Surface proteome of Aspergillus oerlinghausenensis conidia before and after swelling

Conidia of Aspergillus oerlinghausenensis, a non-pathogenic close relative of Aspergillus fumigatus, were compared resting and after 4 h of swelling at 37 °C in potato dextrose medium. Intact spores were briefly digested with trypsin, and the released surface peptides were identified by mass spectrometry.

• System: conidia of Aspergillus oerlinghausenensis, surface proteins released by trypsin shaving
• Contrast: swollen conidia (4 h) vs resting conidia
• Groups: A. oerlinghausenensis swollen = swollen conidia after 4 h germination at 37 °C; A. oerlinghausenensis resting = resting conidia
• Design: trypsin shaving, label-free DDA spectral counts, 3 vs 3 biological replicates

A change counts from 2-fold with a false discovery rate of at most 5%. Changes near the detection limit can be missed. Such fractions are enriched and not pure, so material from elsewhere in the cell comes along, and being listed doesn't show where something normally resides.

Of 1103 proteins compared, 9 were higher and 3 lower in “A. oerlinghausenensis swollen” than in “A. oerlinghausenensis resting”.

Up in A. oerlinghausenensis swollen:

| Gene | Protein id | Protein | Fold change |
| --- | --- | --- | --- |
| AFUA_7G08440 | Q4WH58 | Uncharacterized protein | 16x |
| ALT_4935 | A0AAN4PJ57 | WW domain-containing protein | 13x |
| IFM60648_09231 | A0ABQ1AZG0 | Cell surface glycoprotein 1 | 6.9x |

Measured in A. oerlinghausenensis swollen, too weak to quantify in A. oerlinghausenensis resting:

| Gene name | Accession | Name | Replicates detected |
| --- | --- | --- | --- |
| ALT_3262 | A0AAN4PGI6 | Galactose oxidase | 3/3 |
| AFUA_3G02940 | Q4WF99 | Allergen, putative | 3/3 |
| ALT_4487 | A0AAN4PJN9 | Allergen Asp f 4 | 3/3 |
| ALT_5031 | A0AAN4PJ41 | Peptide hydrolase | 3/3 |
| ALT_6522 | A0AAN4TC31 | Uncharacterized protein | 3/3 |
| AFUA_4G06670 | O42799 | Allergen Asp f 7 | 3/3 |

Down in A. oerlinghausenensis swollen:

| Gene | Accession | Description | Fold change |
| --- | --- | --- | --- |
| ALT_5690 | A0AAN4PKD5 | PH domain-containing protein | 10x |
| AFUA_5G10570 | Q4WV27 | Cofilin | 3.4x |

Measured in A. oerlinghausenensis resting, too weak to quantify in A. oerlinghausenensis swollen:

| Gene | Accession | Name | Replicates detected |
| --- | --- | --- | --- |
| AFUA_6G06520 | Q4WNF8 | WW domain protein | 3/3 |

Proteins seen only on swollen spores include homologues of the A. fumigatus allergens Asp f 4 and Asp f 7, a further putative allergen, a galactose oxidase and a peptide hydrolase. Cofilin is lower after swelling. Histones also tend to be higher in swollen samples, so some spore lysis may contribute intracellular material.